lepB, Signal peptidase I in Escherichia coli

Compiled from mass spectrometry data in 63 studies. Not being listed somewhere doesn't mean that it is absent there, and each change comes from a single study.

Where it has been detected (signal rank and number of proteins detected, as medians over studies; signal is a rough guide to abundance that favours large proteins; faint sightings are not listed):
- biofilm | rank 640 of 2100 (2 studies, 520 to 750)
- cultured cells (Escherichia coli with Escherichia virus T7) | rank 770 of 2700 (1 study)
- cultured cells | rank 710 of 1800 (48 studies, middle half 620 to 880)
- cultured cells (Escherichia coli with Piromyces finnis) | rank 700 of 1600 (1 study)
- cultured cells (Escherichia coli with Escherichia phage hildybeyeler) | rank 1000 of 2400 (1 study)
- SNU-C5 cells (Homo sapiens with Escherichia coli) | rank 6100 of 9100 (1 study)

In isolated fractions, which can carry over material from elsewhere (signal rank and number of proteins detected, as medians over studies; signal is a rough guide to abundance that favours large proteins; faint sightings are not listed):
- cultured cells, membrane vesicles, gradient fraction 4 | rank 130 of 2000 (1 study)
- cultured cells, membrane vesicles, gradient fraction 5 | rank 140 of 2000 (1 study)
- cultured cells, membrane vesicles, gradient fraction 3 | rank 130 of 1600 (1 study)
- cultured cells, membrane vesicles, gradient fraction 6 | rank 170 of 2000 (1 study)
- cultured cells, membrane vesicles, gradient fraction 7 | rank 200 of 2000 (1 study)
- cultured cells, membranes | rank 200 of 1600 (2 studies, 190 to 200)
- cultured cells, Tris/Triton X-100-soluble fraction | rank 140 of 820 (1 study)
- cultured cells, outer membrane | rank 110 of 400 (1 study)
- cultured cells, membrane vesicles, gradient fraction 11 | rank 250 of 1900 (1 study)
- cultured cells, 50S ribosomal particles | rank 180 of 860 (1 study)
- cultured cells, 40S particles | rank 200 of 1000 (1 study)
- cultured cells, membrane vesicles, gradient fraction 8 | rank 280 of 2000 (1 study)
- cultured cells, membrane vesicles | rank 260 of 1500 (1 study)
- cultured cells, 30S ribosomal particles | rank 220 of 1000 (1 study)
- cultured cells, 20S particles | rank 260 of 1100 (1 study)
- cultured cells, insoluble fraction | rank 480 of 2000 (2 studies, 380 to 590)

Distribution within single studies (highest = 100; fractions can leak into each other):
- fractions of cultured cells: membrane vesicles, gradient fraction 4 100, membrane vesicles, gradient fraction 3 90, membrane vesicles, gradient fraction 5 86, membrane vesicles, gradient fraction 6 69, down to membrane vesicles 43
- fractions of cultured cells: Tris/Triton X-100-soluble fraction 100

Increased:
- periplasmic hGH production (DsbA signal peptide) vs empty vector — Escherichia coli W3110 Δrha cells carrying a rhamnose-inducible expression vector, grown in LB — 4.8x (n=3)
- periplasmic hGH production (Hbp signal peptide) vs empty vector — Escherichia coli W3110 Δrha cells carrying a rhamnose-inducible expression vector, grown in LB — 6.2x (n=3)
- periplasmic hGH production (OmpA signal peptide) vs empty vector — Escherichia coli W3110 Δrha cells carrying a rhamnose-inducible expression vector, grown in LB — 8.3x (n=3)
- periplasmic hGH production (PhoA signal peptide) vs empty vector — Escherichia coli W3110 Δrha cells carrying a rhamnose-inducible expression vector, grown in LB — 3.9x (n=3)
- hfq deletion vs wild type — Escherichia coli K-12 MG1655 cells grown in Gutnick minimal medium and nitrogen-starved for 24 h — 1.4x (n=3)
- nitroxoline-resistant mutant M7 vs wild type — Escherichia coli ATCC 25922 grown to early stationary phase in Mueller-Hinton broth — 1.7x (n=4)
- K4M* strain vs K4e parental strain, during mevalonate production — engineered formatotrophic Escherichia coli K4 strains carrying the mevalonate pathway plasmid — 1.5x (n=4)
- evolved K4Me2 vs K4e parental strain, during mevalonate production — engineered formatotrophic Escherichia coli K4 strains carrying the mevalonate pathway plasmid — 1.6x (n=4)
- glucose plus casamino acids vs glucose only, strain LY177 — Escherichia coli cells grown in M9 minimal medium — 1.6x (n=3)
- stationary phase (22 h) vs exponential phase (3 h) — Escherichia coli BLR(DE3) cells grown in Luria Bertani broth — 3.8x (n=5)
- EPEC-0 infection (2 h) vs uninfected — human SNU-C5 colorectal cancer cells — 21x (n=2)
- EPEC-1 infection (2 h) vs uninfected — human SNU-C5 colorectal cancer cells — 110x (n=2)
- EPEC-2 infection (2 h) vs uninfected — human SNU-C5 colorectal cancer cells — 94x (n=2)
- EPEC-1 TirAA infection (2 h) vs uninfected — human SNU-C5 colorectal cancer cells — 140x (n=2)

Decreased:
- exponential phase vs lag phase — OOPS interphase (protein-RNA adducts) from UV-cross-linked Escherichia coli K-12 DH5α cells grown in M9LB medium — 1.5x (n=3)
- 0.05 mM IPTG vs no IPTG, phaB plasmid — engineered E. coli strain MX203 cultures — 2.2x (n=3)

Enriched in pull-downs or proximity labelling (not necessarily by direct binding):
- PL4 probe enrichment vs DMSO — probe-labelled proteins enriched from live Escherichia coli K12 ΔpdxJ cells — quantified only in PL4 (n=3)
- PL5 probe enrichment vs DMSO — probe-labelled proteins enriched from live Escherichia coli K12 ΔpdxJ cells — quantified only in PL5 (n=3)
- PL8 probe enrichment vs DMSO — probe-labelled proteins enriched from live Escherichia coli K12 ΔpdxJ cells — quantified only in PL8 (n=3)

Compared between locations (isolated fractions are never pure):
- Tris/Triton X-100-soluble fraction vs Tris-soluble fraction — Escherichia coli K-12 MG1655 cells grown in LB to early stationary phase — quantified only in Triton-soluble (n=3)